**Schizosaccharomyces pombe nmt1, 4-amino-5-hydroxymethyl-2-methylpyrimidine phosphate synthase**

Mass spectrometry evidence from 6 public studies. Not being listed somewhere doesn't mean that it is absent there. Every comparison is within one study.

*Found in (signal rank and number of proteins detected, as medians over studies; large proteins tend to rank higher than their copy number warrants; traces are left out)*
• cultured cells | rank 300 of 1800 (4 studies, 14 to 920)

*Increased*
• culture medium of Schizosaccharomyces pombe cells grown in defined synthetic medium for 12 h | phosphate starvation for 12 h vs phosphate-replete medium | 1.8× (n=3)

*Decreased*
• fission yeast p41-nmt1:slp1 cells grown in EMM | thiamine (3 h, slp1 repression) vs no thiamine (3 h) | 4.4× (n=4)
• fission yeast p41-nmt1:slp1 cells grown in EMM | thiamine (4 h, slp1 repression) vs 0 h | 6.1× (n=4)
• fission yeast p41-nmt1:slp1 cells grown in EMM | thiamine (5 h, slp1 repression) vs 0 h | 8.2× (n=4)
• fission yeast p41-nmt1:slp1 cells grown in EMM | thiamine (6 h, slp1 repression) vs 0 h | 9.2× (n=4)
• Schizosaccharomyces pombe whole-cell lysates | phosphate-free medium for 12 h vs before starvation | 1.7×
• Schizosaccharomyces pombe whole-cell lysates | phosphate-free medium for 24 h vs before starvation | 2.3×